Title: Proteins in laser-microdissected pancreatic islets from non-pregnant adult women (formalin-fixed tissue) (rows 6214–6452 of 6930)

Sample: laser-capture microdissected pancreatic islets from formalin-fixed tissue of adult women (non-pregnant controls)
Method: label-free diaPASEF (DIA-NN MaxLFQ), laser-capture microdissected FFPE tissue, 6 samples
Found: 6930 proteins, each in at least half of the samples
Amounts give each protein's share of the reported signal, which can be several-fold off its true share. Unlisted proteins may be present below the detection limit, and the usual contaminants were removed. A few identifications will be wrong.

Rank,Gene,Protein id,Description,Share (ppm),Found in
6214,POLR3B,Q9NW08,DNA-directed RNA polymerase III subunit RPC2,9.6,6/6
6215,PPAN,Q9NQ55,Suppressor of SWI4 1 homolog,9.6,6/6
6216,NUP42,O15504,Nucleoporin NUP42,9.6,5/6
6217,COPZ2,Q9P299,Coatomer subunit zeta-2,9.6,6/6
6218,NSMCE4A,Q9NXX6,Non-structural maintenance of chromosomes element 4 homolog A,9.6,6/6
6219,KDM2A,Q9Y2K7,Lysine-specific demethylase 2A,9.6,6/6
6220,KATNB1,Q9BVA0,Katanin p80 WD40 repeat-containing subunit B1,9.6,6/6
6221,EXOSC1,Q9Y3B2,Exosome complex component CSL4,9.5,6/6
6222,C4orf33,Q8N1A6,UPF0462 protein C4orf33,9.5,3/6
6223,PLEKHH3,Q7Z736,Pleckstrin homology domain-containing family H member 3,9.5,6/6
6224,SGTB,Q96EQ0,Small glutamine-rich tetratricopeptide repeat-containing protein beta,9.5,6/6
6225,PNPLA2,Q96AD5,Patatin-like phospholipase domain-containing protein 2,9.5,6/6
6226,MRPL34,Q9BQ48,Large ribosomal subunit protein bL34m,9.5,6/6
6227,OSBPL6,Q9BZF3,Oxysterol-binding protein-related protein 6,9.5,5/6
6228,ABCA8,O94911,ABC-type organic anion transporter ABCA8,9.5,5/6
6229,TXNRD3,Q86VQ6,Thioredoxin reductase 3,9.5,6/6
6230,MAB21L4,Q08AI8,Protein mab-21-like 4,9.5,5/6
6231,RASAL3,Q86YV0,RAS protein activator like-3,9.5,6/6
6232,TUBB4A,P04350,Tubulin beta-4A chain,9.5,6/6
6233,USP16,Q9Y5T5,Ubiquitin carboxyl-terminal hydrolase 16,9.5,6/6
6234,OSGEPL1,Q9H4B0,"tRNA N6-adenosine threonylcarbamoyltransferase, mitochondrial",9.5,6/6
6235,CNOT4,O95628,CCR4-NOT transcription complex subunit 4,9.4,6/6
6236,SLC4A2,P04920,Anion exchange protein 2,9.4,6/6
6237,SIK2,Q9H0K1,Serine/threonine-protein kinase SIK2,9.4,6/6
6238,POU2F1,P14859,"POU domain, class 2, transcription factor 1",9.4,6/6
6239,LRRC8A,Q8IWT6,Volume-regulated anion channel subunit LRRC8A,9.4,6/6
6240,INPP4B,O15327,Inositol polyphosphate 4-phosphatase type II,9.4,6/6
6241,SMOC1,Q9H4F8,SPARC-related modular calcium-binding protein 1,9.4,6/6
6242,TOR3A,Q9H497,Torsin-3A,9.4,6/6
6243,CLDND1,Q9NY35,Claudin domain-containing protein 1,9.3,6/6
6244,LGMN,Q99538,Legumain,9.3,5/6
6245,IFT20,Q8IY31,Intraflagellar transport protein 20 homolog,9.3,6/6
6246,REM2,Q8IYK8,GTP-binding protein REM 2,9.3,3/6
6247,PLLP,Q9Y342,Plasmolipin,9.3,6/6
6248,METTL1,Q9UBP6,tRNA (guanine-N(7)-)-methyltransferase,9.3,6/6
6249,TMEM53,Q6P2H8,Transmembrane protein 53,9.3,5/6
6250,LAT2,Q9GZY6,Linker for activation of T-cells family member 2,9.3,5/6
6251,MLST8,Q9BVC4,Target of rapamycin complex subunit LST8,9.3,6/6
6252,IQSEC3,Q9UPP2,IQ motif and SEC7 domain-containing protein 3,9.3,6/6
6253,KLHL11,Q9NVR0,Kelch-like protein 11,9.3,6/6
6254,SPG11,Q96JI7,Spatacsin,9.3,6/6
6255,INO80,Q9ULG1,Chromatin-remodeling ATPase INO80,9.3,6/6
6256,MED24,O75448,Mediator of RNA polymerase II transcription subunit 24,9.3,6/6
6257,SLIT1,O75093,Slit homolog 1 protein,9.3,6/6
6258,REPS2,Q8NFH8,RalBP1-associated Eps domain-containing protein 2,9.3,6/6
6259,PAPLN,O95428,Papilin,9.3,5/6
6260,MTUS1,Q9ULD2,Microtubule-associated tumor suppressor 1,9.2,5/6
6261,PPP4R2,Q9NY27,Serine/threonine-protein phosphatase 4 regulatory subunit 2,9.2,6/6
6262,MRPL30,Q8TCC3,Large ribosomal subunit protein uL30m,9.2,6/6
6263,CGNL1,Q0VF96,Cingulin-like protein 1,9.2,5/6
6264,DHRSX,Q8N5I4,Polyprenol dehydrogenase,9.2,6/6
6265,RECK,O95980,Reversion-inducing cysteine-rich protein with Kazal motifs,9.2,6/6
6266,FAM200C,Q8IZ13,Protein FAM200C,9.2,6/6
6267,AATF,Q9NY61,Protein AATF,9.2,6/6
6268,TSPAN7,P41732,Tetraspanin-7,9.2,5/6
6269,MTMR14,Q8NCE2,"Phosphatidylinositol-3,5-bisphosphate 3-phosphatase MTMR14",9.2,6/6
6270,AKT2,P31751,RAC-beta serine/threonine-protein kinase,9.2,6/6
6271,GSDME,O60443,Gasdermin-E,9.2,5/6
6272,INPP5F,Q9Y2H2,Phosphatidylinositide phosphatase SAC2,9.2,6/6
6273,PDRG1,Q9NUG6,p53 and DNA damage-regulated protein 1,9.2,6/6
6274,KLC3,Q6P597,Kinesin light chain 3,9.2,6/6
6275,PNKD,Q8N490,Probable thioesterase PNKD,9.2,6/6
6276,RAPGEF2,Q9Y4G8,Rap guanine nucleotide exchange factor 2,9.2,6/6
6277,APAF1,O14727,Apoptotic protease-activating factor 1,9.2,6/6
6278,COMMD1,Q8N668,COMM domain-containing protein 1,9.2,5/6
6279,PLD1,Q13393,Phospholipase D1,9.2,6/6
6280,C5orf22,Q49AR2,UPF0489 protein C5orf22,9.1,6/6
6281,HIGD2A,Q9BW72,"HIG1 domain family member 2A, mitochondrial",9.1,6/6
6282,PSME4,Q14997,Proteasome activator complex subunit 4,9.1,6/6
6283,POLB,P06746,DNA polymerase beta,9.1,4/6
6284,URGCP,Q8TCY9,Up-regulator of cell proliferation,9.1,6/6
6285,GNL3L,Q9NVN8,Guanine nucleotide-binding protein-like 3-like protein,9.1,5/6
6286,IFT172,Q9UG01,Intraflagellar transport protein 172 homolog,9.1,6/6
6287,INPP5A,Q14642,Inositol polyphosphate-5-phosphatase A,9.1,6/6
6288,TAF4,O00268,Transcription initiation factor TFIID subunit 4,9.1,6/6
6289,AKTIP,Q9H8T0,AKT-interacting protein,9.1,6/6
6290,EXOSC8,Q96B26,Exosome complex component RRP43,9.1,6/6
6291,TYW1,Q9NV66,S-adenosyl-L-methionine-dependent tRNA 4-demethylwyosine synthase TYW1,9.1,6/6
6292,RAB11FIP5,Q9BXF6,Rab11 family-interacting protein 5,9.1,6/6
6293,SPOCK3,Q9BQ16,Testican-3,9.1,6/6
6294,BLOC1S5,Q8TDH9,Biogenesis of lysosome-related organelles complex 1 subunit 5,9.1,6/6
6295,NDUFV3,P56181,"NADH dehydrogenase [ubiquinone] flavoprotein 3, mitochondrial",9.1,6/6
6296,AQP12B/AQP12A,A6NM10,Putative aquaporin-12B,9,3/6
6297,STAP2,Q9UGK3,Signal-transducing adaptor protein 2,9,5/6
6298,BRSK2,Q8IWQ3,Serine/threonine-protein kinase BRSK2,9,6/6
6299,CREG1,O75629,Protein CREG1,9,6/6
6300,NDC1,Q9BTX1,Nucleoporin NDC1,9,6/6
6301,ARNT,P27540,Aryl hydrocarbon receptor nuclear translocator,9,6/6
6302,PLCH2,O75038,"1-phosphatidylinositol 4,5-bisphosphate phosphodiesterase eta-2",9,6/6
6303,TMEM131,Q92545,Transmembrane protein 131,9,5/6
6304,PIK3CA,P42336,"Phosphatidylinositol 4,5-bisphosphate 3-kinase catalytic subunit alpha isoform",9,6/6
6305,MFAP4,P55083,Microfibril-associated glycoprotein 4,9,5/6
6306,MAP4K3,Q8IVH8,Mitogen-activated protein kinase kinase kinase kinase 3,9,6/6
6307,CYP3A4,P08684,Cytochrome P450 3A4,9,5/6
6308,SIN3B,O75182,Paired amphipathic helix protein Sin3b,9,6/6
6309,DEF6,Q9H4E7,Differentially expressed in FDCP 6 homolog,9,5/6
6310,ICAM2,P13598,Intercellular adhesion molecule 2,9,6/6
6311,LSP1,P33241,Lymphocyte-specific protein 1,9,6/6
6312,MCRS1,Q96EZ8,Microspherule protein 1,9,6/6
6313,C8B,P07358,Complement component C8 beta chain,9,6/6
6314,ABTB3,A6QL63,Ankyrin repeat- and BTB/POZ domain-containing protein 3,9,4/6
6315,GIGYF1,O75420,GRB10-interacting GYF protein 1,9,6/6
6316,KCNJ5,P48544,G protein-activated inward rectifier potassium channel 4,9,4/6
6317,RBL2,Q08999,Retinoblastoma-like protein 2,8.9,6/6
6318,PLXNA3,P51805,Plexin-A3,8.9,6/6
6319,JADE1,Q6IE81,Protein Jade-1,8.9,6/6
6320,GTF2H1,P32780,General transcription factor IIH subunit 1,8.9,6/6
6321,UQCC3,Q6UW78,Ubiquinol-cytochrome-c reductase complex assembly factor 3,8.9,6/6
6322,NUDT6,P53370,Nucleoside diphosphate-linked moiety X motif 6,8.9,6/6
6323,USP30,Q70CQ3,Ubiquitin carboxyl-terminal hydrolase 30,8.9,6/6
6324,NDST1,P52848,Bifunctional heparan sulfate N-deacetylase/N-sulfotransferase 1,8.9,6/6
6325,FAM219B,Q5XKK7,Protein FAM219B,8.9,6/6
6326,RADX,Q6NSI4,RPA-related protein RADX,8.9,6/6
6327,SNX8,Q9Y5X2,Sorting nexin-8,8.9,6/6
6328,ZC3H7A,Q8IWR0,Zinc finger CCCH domain-containing protein 7A,8.9,6/6
6329,IPO11,Q9UI26,Importin-11,8.8,6/6
6330,THAP11,Q96EK4,THAP domain-containing protein 11,8.8,6/6
6331,ADGRL1,O94910,Adhesion G protein-coupled receptor L1,8.8,6/6
6332,CMSS1,Q9BQ75,Protein CMSS1,8.8,6/6
6333,OXNAD1,Q96HP4,Oxidoreductase NAD-binding domain-containing protein 1,8.8,6/6
6334,OGFOD2,Q6N063,2-oxoglutarate and iron-dependent oxygenase domain-containing protein 2,8.8,6/6
6335,PRPF40B,Q6NWY9,Pre-mRNA-processing factor 40 homolog B,8.8,6/6
6336,LPCAT2,Q7L5N7,Lysophosphatidylcholine acyltransferase 2,8.8,5/6
6337,FFAR1,O14842,Free fatty acid receptor 1,8.8,5/6
6338,CTU1,Q7Z7A3,Cytoplasmic tRNA 2-thiolation protein 1,8.8,6/6
6339,POGK,Q9P215,Pogo transposable element with KRAB domain,8.8,4/6
6340,ZNFX1,Q9P2E3,NFX1-type zinc finger-containing protein 1,8.8,6/6
6341,FHIP2B,Q86V87,FHF complex subunit HOOK-interacting protein 2B,8.8,6/6
6342,SLC4A1,P02730,Band 3 anion transport protein,8.8,4/6
6343,KPTN,Q9Y664,KICSTOR complex protein kaptin,8.7,6/6
6344,PPP1R37,O75864,Protein phosphatase 1 regulatory subunit 37,8.7,6/6
6345,INPP5D,Q92835,"Phosphatidylinositol 3,4,5-trisphosphate 5-phosphatase 1",8.7,6/6
6346,SAAL1,Q96ER3,Protein SAAL1,8.7,6/6
6347,ZNF451,Q9Y4E5,E3 SUMO-protein ligase ZNF451,8.7,6/6
6348,DGAT1,O75907,Diacylglycerol O-acyltransferase 1,8.7,6/6
6349,RAD9A,Q99638,Cell cycle checkpoint control protein RAD9A,8.7,6/6
6350,YRDC,Q86U90,Threonylcarbamoyl-AMP synthase,8.7,6/6
6351,SETDB1,Q15047,Histone-lysine N-methyltransferase SETDB1,8.7,6/6
6352,SP2,Q02086,Transcription factor Sp2,8.7,6/6
6353,CARD8,Q9Y2G2,Caspase recruitment domain-containing protein 8,8.7,6/6
6354,BNIP3,Q12983,BCL2/adenovirus E1B 19 kDa protein-interacting protein 3,8.6,6/6
6355,APOB,P04114,Apolipoprotein B-100,8.6,5/6
6356,EEF1AKMT4,P0DPD7,EEF1A lysine methyltransferase 4,8.6,3/6
6357,SAA4,P35542,Serum amyloid A-4 protein,8.6,4/6
6358,FOXP1,Q9H334,Forkhead box protein P1,8.6,6/6
6359,PKD2,Q13563,Polycystin-2,8.6,6/6
6360,SLC12A8,A0AV02,Solute carrier family 12 member 8,8.6,5/6
6361,MTRF1L,Q9UGC7,"Peptide chain release factor 1-like, mitochondrial",8.6,6/6
6362,NHEJ1,Q9H9Q4,Non-homologous end-joining factor 1,8.6,6/6
6363,ESRRA,P11474,Steroid hormone receptor ERR1,8.6,6/6
6364,SHISAL2B,A6NKW6,Protein shisa-like-2B,8.6,5/6
6365,ATP2B2,Q01814,Plasma membrane calcium-transporting ATPase 2,8.6,6/6
6366,BLTP3A,Q6BDS2,Bridge-like lipid transfer protein family member 3A,8.6,5/6
6367,XPA,P23025,DNA repair protein complementing XP-A cells,8.5,6/6
6368,TARBP1,Q13395,tRNA (guanosine(18)-2'-O)-methyltransferase TARBP1,8.5,6/6
6369,KLHDC4,Q8TBB5,Kelch domain-containing protein 4,8.5,6/6
6370,OTUD7B,Q6GQQ9,OTU domain-containing protein 7B,8.5,6/6
6371,MTMR10,Q9NXD2,Myotubularin-related protein 10,8.5,6/6
6372,PTGDR2,Q9Y5Y4,Prostaglandin D2 receptor 2,8.5,5/6
6373,PHF3,Q92576,PHD finger protein 3,8.5,6/6
6374,ADHFE1,Q8IWW8,"Hydroxyacid-oxoacid transhydrogenase, mitochondrial",8.5,4/6
6375,GTF2H4,Q92759,General transcription factor IIH subunit 4,8.5,6/6
6376,MTSS2,Q765P7,Protein MTSS 2,8.5,5/6
6377,NPTXR,O95502,Neuronal pentraxin receptor,8.5,6/6
6378,BACE1,P56817,Beta-secretase 1,8.4,6/6
6379,SLC35G2,Q8TBE7,Solute carrier family 35 member G2,8.4,6/6
6380,WDR19,Q8NEZ3,WD repeat-containing protein 19,8.4,6/6
6381,ATF2,P15336,Cyclic AMP-dependent transcription factor ATF-2,8.4,6/6
6382,ATP6V1G2,O95670,V-type proton ATPase subunit G 2,8.4,6/6
6383,MYO1F,O00160,Unconventional myosin-If,8.4,4/6
6384,SLC38A5,Q8WUX1,Sodium-coupled neutral amino acid transporter 5,8.4,3/6
6385,UTP11,Q9Y3A2,Probable U3 small nucleolar RNA-associated protein 11,8.4,6/6
6386,HDAC5,Q9UQL6,Histone deacetylase 5,8.4,6/6
6387,CRACR2B,Q8N4Y2,EF-hand calcium-binding domain-containing protein 4A,8.4,5/6
6388,HYCC2,Q8IXS8,Hyccin 2,8.3,6/6
6389,MIB1,Q86YT6,E3 ubiquitin-protein ligase MIB1,8.3,5/6
6390,AZI2,Q9H6S1,5-azacytidine-induced protein 2,8.3,4/6
6391,ZBED1,O96006,E3 SUMO-protein ligase ZBED1,8.3,6/6
6392,DNAJC25,Q9H1X3,DnaJ homolog subfamily C member 25,8.3,6/6
6393,YAP1,P46937,Transcriptional coactivator YAP1,8.3,6/6
6394,CHN2,P52757,Beta-chimaerin,8.3,5/6
6395,BNIP2,Q12982,BCL2/adenovirus E1B 19 kDa protein-interacting protein 2,8.3,6/6
6396,METTL15,A6NJ78,12S rRNA N(4)-cytidine methyltransferase METTL15,8.3,6/6
6397,MYO19,Q96H55,Unconventional myosin-XIX,8.3,6/6
6398,MICALL1,Q8N3F8,MICAL-like protein 1,8.2,6/6
6399,STARD3,Q14849,StAR-related lipid transfer protein 3,8.2,6/6
6400,APOC3,P02656,Apolipoprotein C-III,8.2,6/6
6401,POP7,O75817,Ribonuclease P protein subunit p20,8.2,5/6
6402,S100A16,Q96FQ6,Protein S100-A16,8.2,6/6
6403,NCOA6,Q14686,Nuclear receptor coactivator 6,8.2,6/6
6404,TBC1D20,Q96BZ9,TBC1 domain family member 20,8.2,6/6
6405,DIPK2A,Q8NDZ4,Divergent protein kinase domain 2A,8.2,6/6
6406,ARHGAP25,P42331,Rho GTPase-activating protein 25,8.2,6/6
6407,IGF2BP2,Q9Y6M1,Insulin-like growth factor 2 mRNA-binding protein 2,8.2,5/6
6408,SH3D19,Q5HYK7,SH3 domain-containing protein 19,8.2,6/6
6409,NCF4,Q15080,Neutrophil cytosol factor 4,8.2,6/6
6410,DENND5B,Q6ZUT9,DENN domain-containing protein 5B,8.2,5/6
6411,ARHGEF28,Q8N1W1,Rho guanine nucleotide exchange factor 28,8.2,6/6
6412,APOBR,Q0VD83,Apolipoprotein B receptor,8.2,5/6
6413,FBXO28,Q9NVF7,F-box only protein 28,8.1,6/6
6414,MAPKAPK3,Q16644,MAP kinase-activated protein kinase 3,8.1,5/6
6415,PMM1,Q92871,Phosphomannomutase 1,8.1,6/6
6416,PTCD1,O75127,"Pentatricopeptide repeat-containing protein 1, mitochondrial",8.1,5/6
6417,LRRC24,Q50LG9,Leucine-rich repeat-containing protein 24,8.1,6/6
6418,LCMT2,O60294,tRNA wybutosine-synthesizing protein 4,8.1,6/6
6419,PLG,P00747,Plasminogen,8.1,3/6
6420,GIMAP5,Q96F15,GTPase IMAP family member 5,8.1,6/6
6421,NSUN5,Q96P11,28S rRNA (cytosine-C(5))-methyltransferase,8,6/6
6422,SESN1,Q9Y6P5,Sestrin-1,8,5/6
6423,RRP7A,Q9Y3A4,Ribosomal RNA-processing protein 7 homolog A,8,6/6
6424,ARHGAP24,Q8N264,Rho GTPase-activating protein 24,8,6/6
6425,RSRC1,Q96IZ7,Serine/Arginine-related protein 53,8,5/6
6426,SCAF1,Q9H7N4,"Splicing factor, arginine/serine-rich 19",8,6/6
6427,CACNB2,Q08289,Voltage-dependent L-type calcium channel subunit beta-2,8,6/6
6428,SDC4,P31431,Syndecan-4,8,5/6
6429,ANAPC2,Q9UJX6,Anaphase-promoting complex subunit 2,8,6/6
6430,C1S,P09871,Complement C1s subcomponent,8,6/6
6431,FPGT,O14772,Fucose-1-phosphate guanylyltransferase,7.9,6/6
6432,RNPC3,Q96LT9,RNA-binding region-containing protein 3,7.9,6/6
6433,PRDM10,Q9NQV6,PR domain zinc finger protein 10,7.9,6/6
6434,CYB5R2,Q6BCY4,NADH-cytochrome b5 reductase 2,7.9,6/6
6435,DAAM1,Q9Y4D1,Disheveled-associated activator of morphogenesis 1,7.9,5/6
6436,TNIP1,Q15025,TNFAIP3-interacting protein 1,7.9,6/6
6437,CD99L2,Q8TCZ2,CD99 antigen-like protein 2,7.9,6/6
6438,CNTN4,Q8IWV2,Contactin-4,7.9,6/6
6439,NUDT4B,A0A024RBG1,Diphosphoinositol polyphosphate phosphohydrolase NUDT4B,7.9,6/6
6440,TMEM51,Q9NW97,Transmembrane protein 51,7.9,6/6
6441,PLA2G15,Q8NCC3,Lysosomal phospholipase A and acyltransferase,7.9,6/6
6442,GTPBP6,O43824,Putative GTP-binding protein 6,7.9,6/6
6443,TBP,P20226,TATA-box-binding protein,7.9,6/6
6444,ORC3,Q9UBD5,Origin recognition complex subunit 3,7.8,6/6
6445,MISP3,Q96FF7,Uncharacterized protein MISP3,7.8,6/6
6446,HACL1,Q9UJ83,2-hydroxyacyl-CoA lyase 1,7.8,6/6
6447,ATN1,P54259,Atrophin-1,7.8,6/6
6448,TMEM186,Q96B77,Transmembrane protein 186,7.8,6/6
6449,CASP8,Q14790,Caspase-8,7.8,6/6
6450,ATP11B,Q9Y2G3,Phospholipid-transporting ATPase IF,7.8,5/6
6451,GLYCTK,Q8IVS8,Glycerate kinase,7.8,6/6
6452,MORF4L1,Q9UBU8,Mortality factor 4-like protein 1,7.8,6/6